## Proteome of fresh-frozen human heart myocardium (1 to 272 of 5993)

Myocardium from human hearts was snap-frozen without fixation, then lysed, digested and measured by single-shot data-independent acquisition. Fresh-frozen tissue serves as the reference against which formalin-fixed, paraffin-embedded material from the same hearts was benchmarked.

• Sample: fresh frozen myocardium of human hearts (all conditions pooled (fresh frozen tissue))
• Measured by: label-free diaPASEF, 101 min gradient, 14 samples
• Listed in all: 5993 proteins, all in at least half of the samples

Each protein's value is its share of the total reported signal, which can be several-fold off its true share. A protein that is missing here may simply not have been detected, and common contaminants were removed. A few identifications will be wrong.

| gene name | name | abundance (%) |
| --- | --- | --- |
| ALB | Albumin | 1.2 |
| DES | Desmin | 1 |
| MYH7 | Myosin-7 | 0.98 |
| MYL3 | Myosin light chain 3 | 0.83 |
| TPM1 | Tropomyosin alpha-1 chain | 0.76 |
| ACTA1 | Actin, alpha skeletal muscle | 0.74 |
| ATP5F1A | ATP synthase F(1) complex subunit alpha, mitochondrial | 0.72 |
| MYL2 | Myosin regulatory light chain 2, ventricular/cardiac muscle isoform | 0.7 |
| CRYAB | Alpha-crystallin B chain | 0.7 |
| ATP5F1B | ATP synthase F(1) complex subunit beta, mitochondrial | 0.64 |
| H4C1 | Histone H4 | 0.64 |
| ACTN2 | Alpha-actinin-2 | 0.63 |
| LDHB | L-lactate dehydrogenase B chain | 0.52 |
| SLC25A4 | ADP/ATP translocase 1 | 0.49 |
| ALDOA | Fructose-bisphosphate aldolase A | 0.49 |
| MDH1 | Malate dehydrogenase, cytoplasmic | 0.47 |
| HBB | Hemoglobin subunit beta | 0.47 |
| SERPINA1 | Alpha-1-antitrypsin | 0.45 |
| H2BC5/H2BC4/H2BC18/… | Histone H2B type 1-D | 0.45 |
| CKM | Creatine kinase M-type | 0.44 |
| ACO2 | Aconitate hydratase, mitochondrial | 0.44 |
| FABP3 | Fatty acid-binding protein, heart | 0.44 |
| CKMT2 | Creatine kinase S-type, mitochondrial | 0.42 |
| IDH2 | Isocitrate dehydrogenase [NADP], mitochondrial | 0.41 |
| DECR1 | 2,4-dienoyl-CoA reductase [(3E)-enoyl-CoA-producing], mitochondrial | 0.41 |
| CYCS | Cytochrome c | 0.38 |
| ACTB | Actin, cytoplasmic 1 | 0.38 |
| UQCRC1 | Cytochrome b-c1 complex subunit 1, mitochondrial | 0.36 |
| SLC25A3 | Solute carrier family 25 member 3 | 0.36 |
| ATP5PD | ATP synthase peripheral stalk subunit d, mitochondrial | 0.36 |
| PKM | Pyruvate kinase PKM | 0.36 |
| GOT2 | Aspartate aminotransferase, mitochondrial | 0.36 |
| HBA1 | Hemoglobin subunit alpha | 0.35 |
| ORM1 | Alpha-1-acid glycoprotein 1 | 0.35 |
| COX5A | Cytochrome c oxidase subunit 5A, mitochondrial | 0.35 |
| MDH2 | Malate dehydrogenase, mitochondrial | 0.35 |
| AK4 | Adenylate kinase 4, mitochondrial | 0.34 |
| MB | Myoglobin | 0.34 |
| MYBPC3 | Myosin-binding protein C, cardiac-type | 0.34 |
| H1-2 | Histone H1.2 | 0.34 |
| HBD | Hemoglobin subunit delta | 0.33 |
| RPS27A | Ubiquitin-ribosomal protein eS31 fusion protein | 0.33 |
| TUBA1C | Tubulin alpha-1C chain | 0.32 |
| TPI1 | Triosephosphate isomerase | 0.32 |
| ATP5MF | ATP synthase F(0) complex subunit f, mitochondrial | 0.31 |
| ATP5F1D | ATP synthase F(1) complex subunit delta, mitochondrial | 0.31 |
| ATP5F1C | ATP synthase F(1) complex subunit gamma, mitochondrial | 0.31 |
| TNNC1 | Troponin C, slow skeletal and cardiac muscles | 0.31 |
| TNNT2 | Troponin T, cardiac muscle | 0.3 |
| CTSD | Cathepsin D | 0.3 |
| H3-7 | Histone H3-7 | 0.3 |
| VDAC1 | Non-selective voltage-gated ion channel VDAC1 | 0.3 |
| VDAC2 | Non-selective voltage-gated ion channel VDAC2 | 0.3 |
| ATP5PO | ATP synthase peripheral stalk subunit OSCP, mitochondrial | 0.3 |
| MT-CO2 | Cytochrome c oxidase subunit 2 | 0.29 |
| HADHB | Trifunctional enzyme subunit beta, mitochondrial | 0.29 |
| GOT1 | Aspartate aminotransferase, cytoplasmic | 0.29 |
| H2AC21 | Histone H2A type 2-B | 0.28 |
| PGAM2 | Phosphoglycerate mutase 2 | 0.28 |
| ATP5MG | ATP synthase F(0) complex subunit g, mitochondrial | 0.28 |
| YWHAE | 14-3-3 protein epsilon | 0.28 |
| HADHA | Trifunctional enzyme subunit alpha, mitochondrial | 0.28 |
| TPM2 | Tropomyosin beta chain | 0.28 |
| GAPDH | Glyceraldehyde-3-phosphate dehydrogenase | 0.28 |
| LDHA | L-lactate dehydrogenase A chain | 0.27 |
| TTN | Titin | 0.27 |
| TNNI3 | Troponin I, cardiac muscle | 0.27 |
| ACAT1 | Acetyl-CoA acetyltransferase, mitochondrial | 0.27 |
| ETFB | Electron transfer flavoprotein subunit beta | 0.27 |
| FHL2 | Four and a half LIM domains protein 2 | 0.27 |
| IGHG1 | Immunoglobulin heavy constant gamma 1 | 0.27 |
| FHL1 | Four and a half LIM domains protein 1 | 0.26 |
| COL6A2 | Collagen alpha-2(VI) chain | 0.26 |
| VIM | Vimentin | 0.26 |
| SOD1 | Superoxide dismutase [Cu-Zn] | 0.26 |
| HSPA5 | Endoplasmic reticulum chaperone BiP | 0.26 |
| UQCRB | Cytochrome b-c1 complex subunit 7 | 0.25 |
| HSPB1 | Heat shock protein beta-1 | 0.25 |
| CASQ2 | Calsequestrin-2 | 0.25 |
| PRDX2 | Peroxiredoxin-2 | 0.25 |
| ATP5PB | ATP synthase peripheral stalk subunit b, mitochondrial | 0.24 |
| DLD | Dihydrolipoyl dehydrogenase, mitochondrial | 0.24 |
| PRDX3 | Thioredoxin-dependent peroxide reductase, mitochondrial | 0.24 |
| CS | Citrate synthase, mitochondrial | 0.24 |
| PEBP1 | Phosphatidylethanolamine-binding protein 1 | 0.24 |
| PDLIM5 | PDZ and LIM domain protein 5 | 0.23 |
| MYH13 | Myosin-13 | 0.23 |
| ENO1 | Alpha-enolase | 0.23 |
| ACADVL | Very long-chain specific acyl-CoA dehydrogenase, mitochondrial | 0.23 |
| ETFA | Electron transfer flavoprotein subunit alpha, mitochondrial | 0.23 |
| COX4I1 | Cytochrome c oxidase subunit 4 isoform 1, mitochondrial | 0.23 |
| HSPB6 | Heat shock protein beta-6 | 0.22 |
| APCS | Serum amyloid P-component | 0.22 |
| MT-CO1 | Cytochrome c oxidase subunit 1 | 0.22 |
| PPIA | Peptidyl-prolyl cis-trans isomerase A | 0.22 |
| PFKM | ATP-dependent 6-phosphofructokinase, muscle type | 0.22 |
| HSPA8 | Heat shock cognate 71 kDa protein | 0.21 |
| PGK1 | Phosphoglycerate kinase 1 | 0.21 |
| LGALS1 | Galectin-1 | 0.21 |
| SOD2 | Superoxide dismutase [Mn], mitochondrial | 0.21 |
| TUBA8 | Tubulin alpha-8 chain | 0.21 |
| PDHA1 | Pyruvate dehydrogenase E1 component subunit alpha, somatic form, mitochondrial | 0.2 |
| MYL4 | Myosin light chain 4 | 0.2 |
| ECH1 | Delta(3,5)-Delta(2,4)-dienoyl-CoA isomerase, mitochondrial | 0.2 |
| CA1 | Carbonic anhydrase 1 | 0.2 |
| FH | Fumarate hydratase, mitochondrial | 0.2 |
| TUFM | Elongation factor Tu, mitochondrial | 0.2 |
| VDAC3 | Non-selective voltage-gated ion channel VDAC3 | 0.2 |
| TF | Serotransferrin | 0.2 |
| MYOM1 | Myomesin-1 | 0.2 |
| TRAP1 | Heat shock protein 75 kDa, mitochondrial | 0.2 |
| CKB | Creatine kinase B-type | 0.19 |
| ENO3 | Beta-enolase | 0.19 |
| NDUFA4 | Cytochrome c oxidase subunit NDUFA4 | 0.19 |
| FTH1 | Ferritin heavy chain | 0.19 |
| GPI | Glucose-6-phosphate isomerase | 0.19 |
| LDB3 | LIM domain-binding protein 3 | 0.19 |
| ATP2A2 | Sarcoplasmic/endoplasmic reticulum calcium ATPase 2 | 0.19 |
| MT-ATP6 | ATP synthase F(0) complex subunit a | 0.19 |
| MGST3 | Glutathione S-transferase 3, mitochondrial | 0.18 |
| PRDX6 | Peroxiredoxin-6 | 0.18 |
| CSRP3 | Cysteine and glycine-rich protein 3 | 0.18 |
| PYGM | Glycogen phosphorylase, muscle form | 0.18 |
| COL6A3 | Collagen alpha-3(VI) chain | 0.18 |
| HSPD1 | 60 kDa heat shock protein, mitochondrial | 0.18 |
| TUBB6 | Tubulin beta-6 chain | 0.17 |
| ACAA2 | 3-ketoacyl-CoA thiolase, mitochondrial | 0.17 |
| COX5B | Cytochrome c oxidase subunit 5B, mitochondrial | 0.17 |
| GSTO1 | Glutathione S-transferase omega-1 | 0.17 |
| SLC25A11 | Mitochondrial 2-oxoglutarate/malate carrier protein | 0.17 |
| IGHA1 | Immunoglobulin heavy constant alpha 1 | 0.17 |
| AK1 | Adenylate kinase isoenzyme 1 | 0.17 |
| SDHB | Succinate dehydrogenase [ubiquinone] iron-sulfur subunit, mitochondrial | 0.17 |
| MYH6 | Myosin-6 | 0.17 |
| FLNC | Filamin-C | 0.17 |
| MYL5 | Myosin light chain 5 | 0.16 |
| H2BC26 | Histone H2B type 3-B | 0.16 |
| NDUFS3 | NADH dehydrogenase [ubiquinone] iron-sulfur protein 3, mitochondrial | 0.16 |
| UQCRC2 | Cytochrome b-c1 complex subunit 2, mitochondrial | 0.16 |
| NNT | NAD(P) transhydrogenase, mitochondrial | 0.16 |
| EZR | Ezrin | 0.16 |
| NDUFA13 | NADH dehydrogenase [ubiquinone] 1 alpha subcomplex subunit 13 | 0.16 |
| COL6A1 | Collagen alpha-1(VI) chain | 0.16 |
| ANXA2 | Annexin A2 | 0.16 |
| TUBB4B | Tubulin beta-4B chain | 0.16 |
| IGHG2 | Immunoglobulin heavy constant gamma 2 | 0.16 |
| HADH | Hydroxyacyl-coenzyme A dehydrogenase, mitochondrial | 0.16 |
| ACADM | Medium-chain specific acyl-CoA dehydrogenase, mitochondrial | 0.16 |
| NDUFS2 | NADH dehydrogenase [ubiquinone] iron-sulfur protein 2, mitochondrial | 0.16 |
| GSTP1 | Glutathione S-transferase P | 0.16 |
| NDUFS8 | NADH dehydrogenase [ubiquinone] iron-sulfur protein 8, mitochondrial | 0.16 |
| ACTC1 | Actin, alpha cardiac muscle 1 | 0.16 |
| ALDOC | Fructose-bisphosphate aldolase C | 0.15 |
| MYOM2 | Myomesin-2 | 0.15 |
| HSP90AA1 | Heat shock protein HSP 90-alpha | 0.15 |
| ALDH2 | Aldehyde dehydrogenase, mitochondrial | 0.15 |
| DLST | Dihydrolipoyllysine-residue succinyltransferase component of 2-oxoglutarate dehydrogenase complex, mitochondrial | 0.15 |
| HSPA9 | Stress-70 protein, mitochondrial | 0.15 |
| CALM1/CALM2/CALM3 | Calmodulin-1 | 0.15 |
| SERPINA3 | Alpha-1-antichymotrypsin | 0.15 |
| DBI | Acyl-CoA-binding protein | 0.15 |
| PHB2 | Prohibitin-2 | 0.14 |
| TGM2 | Protein-glutamine gamma-glutamyltransferase 2 | 0.14 |
| PARK7 | Parkinson disease protein 7 | 0.14 |
| TXN | Thioredoxin | 0.14 |
| HSPA1L | Heat shock 70 kDa protein 1-like | 0.14 |
| ASAH1 | Acid ceramidase | 0.14 |
| SDHA | Succinate dehydrogenase [ubiquinone] flavoprotein subunit, mitochondrial | 0.14 |
| FBN1 | Fibrillin-1 | 0.14 |
| OXCT1 | Succinyl-CoA:3-ketoacid coenzyme A transferase 1, mitochondrial | 0.14 |
| LMNA | Prelamin-A/C | 0.14 |
| NDUFB9 | NADH dehydrogenase [ubiquinone] 1 beta subcomplex subunit 9 | 0.14 |
| MAOB | Amine oxidase [flavin-containing] B | 0.14 |
| CYC1 | Cytochrome c1, heme protein, mitochondrial | 0.14 |
| NDUFS1 | NADH-ubiquinone oxidoreductase 75 kDa subunit, mitochondrial | 0.14 |
| UQCRFS1 | Cytochrome b-c1 complex subunit Rieske, mitochondrial | 0.14 |
| AIFM1 | Apoptosis-inducing factor 1, mitochondrial | 0.14 |
| PDHB | Pyruvate dehydrogenase E1 component subunit beta, mitochondrial | 0.14 |
| HSPE1 | 10 kDa heat shock protein, mitochondrial | 0.13 |
| IGKC | Immunoglobulin kappa constant | 0.13 |
| EEF1A2 | Elongation factor 1-alpha 2 | 0.13 |
| OGDH | 2-oxoglutarate dehydrogenase complex component E1 | 0.13 |
| COX7A1 | Cytochrome c oxidase subunit 7A1, mitochondrial | 0.13 |
| NDUFB10 | NADH dehydrogenase [ubiquinone] 1 beta subcomplex subunit 10 | 0.13 |
| COL1A1 | Collagen alpha-1(I) chain | 0.13 |
| PYGB | Glycogen phosphorylase, brain form | 0.13 |
| SUCLG1 | Succinate--CoA ligase [ADP/GDP-forming] subunit alpha, mitochondrial | 0.13 |
| LUM | Lumican | 0.13 |
| FGA | Fibrinogen alpha chain | 0.13 |
| AKR1A1 | Aldo-keto reductase family 1 member A1 | 0.12 |
| PHB1 | Prohibitin 1 | 0.12 |
| NDUFV2 | NADH dehydrogenase [ubiquinone] flavoprotein 2, mitochondrial | 0.12 |
| C1QBP | Complement component 1 Q subcomponent-binding protein, mitochondrial | 0.12 |
| HK1 | Hexokinase-1 | 0.12 |
| PGM1 | Phosphoglucomutase-1 | 0.12 |
| HRC | Sarcoplasmic reticulum histidine-rich calcium-binding protein | 0.12 |
| NDUFS7 | NADH dehydrogenase [ubiquinone] iron-sulfur protein 7, mitochondrial | 0.12 |
| ANXA6 | Annexin A6 | 0.12 |
| TUBB3 | Tubulin beta-3 chain | 0.12 |
| ACTN4 | Alpha-actinin-4 | 0.12 |
| PRDX5 | Peroxiredoxin-5, mitochondrial | 0.12 |
| VCL | Vinculin | 0.12 |
| FGG | Fibrinogen gamma chain | 0.12 |
| YWHAG | 14-3-3 protein gamma | 0.12 |
| ECI1 | Enoyl-CoA delta isomerase 1, mitochondrial | 0.12 |
| HSPA1A/HSPA1B | Heat shock 70 kDa protein 1A | 0.11 |
| MYH9 | Myosin-9 | 0.11 |
| NDUFA9 | NADH dehydrogenase [ubiquinone] 1 alpha subcomplex subunit 9, mitochondrial | 0.11 |
| NDUFV1 | NADH dehydrogenase [ubiquinone] flavoprotein 1, mitochondrial | 0.11 |
| CAVIN1 | Caveolae-associated protein 1 | 0.11 |
| ATP5MK | ATP synthase F(0) complex subunit k, mitochondrial | 0.11 |
| GSN | Gelsolin | 0.11 |
| NDUFA10 | NADH dehydrogenase [ubiquinone] 1 alpha subcomplex subunit 10, mitochondrial | 0.11 |
| PRDX1 | Peroxiredoxin-1 | 0.11 |
| COL1A2 | Collagen alpha-2(I) chain | 0.11 |
| DSTN | Destrin | 0.11 |
| HSPB7 | Heat shock protein beta-7 | 0.11 |
| NDUFB3 | NADH dehydrogenase [ubiquinone] 1 beta subcomplex subunit 3 | 0.11 |
| SRL | Sarcalumenin | 0.11 |
| NDUFB5 | NADH dehydrogenase [ubiquinone] 1 beta subcomplex subunit 5, mitochondrial | 0.11 |
| H2AC11/H2AC12/H2AC14/… | Histone H2A type 1 | 0.11 |
| IDH3A | Isocitrate dehydrogenase [NAD] subunit alpha, mitochondrial | 0.11 |
| MT-CYB | Cytochrome b | 0.11 |
| DLAT | Dihydrolipoyllysine-residue acetyltransferase component of pyruvate dehydrogenase complex, mitochondrial | 0.11 |
| ECHS1 | Enoyl-CoA hydratase, mitochondrial | 0.11 |
| MYOM3 | Myomesin-3 | 0.11 |
| HP | Haptoglobin | 0.11 |
| COX7A2 | Cytochrome c oxidase subunit 7A2, mitochondrial | 0.11 |
| MYOZ2 | Myozenin-2 | 0.1 |
| UQCRQ | Cytochrome b-c1 complex subunit 8 | 0.1 |
| S100A1 | Protein S100-A1 | 0.1 |
| CRYM | Ketimine reductase mu-crystallin | 0.1 |
| SUCLG2 | Succinate--CoA ligase [GDP-forming] subunit beta, mitochondrial | 0.1 |
| FGB | Fibrinogen beta chain | 0.1 |
| SORBS2 | Sorbin and SH3 domain-containing protein 2 | 0.1 |
| SERPINB6 | Serpin B6 | 0.1 |
| HSDL2 | Hydroxysteroid dehydrogenase-like protein 2 | 0.1 |
| HSPG2 | Basement membrane-specific heparan sulfate proteoglycan core protein | 0.1 |
| AK3 | GTP:AMP phosphotransferase AK3, mitochondrial | 0.1 |
| MAOA | Amine oxidase [flavin-containing] A | 0.1 |
| FABP4 | Fatty acid-binding protein, adipocyte | 0.1 |
| NDUFA2 | NADH dehydrogenase [ubiquinone] 1 alpha subcomplex subunit 2 | 0.1 |
| HNRNPA2B1 | Heterogeneous nuclear ribonucleoproteins A2/B1 | 0.1 |
| TUBB | Tubulin beta chain | 0.099 |
| LAMC1 | Laminin subunit gamma-1 | 0.097 |
| SUCLA2 | Succinate--CoA ligase [ADP-forming] subunit beta, mitochondrial | 0.095 |
| CHCHD3 | MICOS complex subunit MIC19 | 0.094 |
| A2M | Alpha-2-macroglobulin | 0.093 |
| GATD3 | Glutamine amidotransferase-like class 1 domain-containing protein 3, mitochondrial | 0.093 |
| CAV1 | Caveolin-1 | 0.092 |
| SLC25A12 | Electrogenic aspartate/glutamate antiporter SLC25A12, mitochondrial | 0.092 |
| IGLL5 | Immunoglobulin lambda-like polypeptide 5 | 0.091 |
| CRIP2 | Cysteine-rich protein 2 | 0.09 |
| P4HB | Protein disulfide-isomerase | 0.09 |
| YWHAZ | 14-3-3 protein zeta/delta | 0.09 |
| PFN1 | Profilin-1 | 0.089 |
| C3 | Complement C3 | 0.089 |
| PGM5 | Phosphoglucomutase-like protein 5 | 0.088 |
| RAB6A | Ras-related protein Rab-6A | 0.088 |
| GSTM3 | Glutathione S-transferase Mu 3 | 0.088 |
| UGP2 | UTP--glucose-1-phosphate uridylyltransferase | 0.088 |
| ADPRHL1 | Inactive ADP-ribosyltransferase ARH2 | 0.087 |
| OGN | Mimecan | 0.087 |
| AK2 | Adenylate kinase 2, mitochondrial | 0.087 |
| ACSL1 | Long-chain-fatty-acid--CoA ligase 1 | 0.087 |
| APOA1 | Apolipoprotein A-I | 0.087 |
| TUBB4A | Tubulin beta-4A chain | 0.086 |
| S100A8 | Protein S100-A8 | 0.084 |
| IMMT | MICOS complex subunit MIC60 | 0.083 |
| VCP | Transitional endoplasmic reticulum ATPase | 0.083 |
| SAMM50 | Sorting and assembly machinery component 50 homolog | 0.083 |
| CA2 | Carbonic anhydrase 2 | 0.083 |

Sarcomeric proteins (desmin, MYH7, ventricular myosin light chains, tropomyosin, alpha-actinin-2) rank near the top alongside many mitochondrial enzymes of oxidative phosphorylation, the citric acid cycle and fatty acid oxidation, reflecting the heart's reliance on aerobic metabolism. Plasma proteins such as albumin, alpha-1-antitrypsin, alpha-1-acid glycoprotein and haemoglobins are prominent because the tissue contains blood. The 14 replicates are repeated measurements of tissue from the same five hearts, not 14 separate individuals.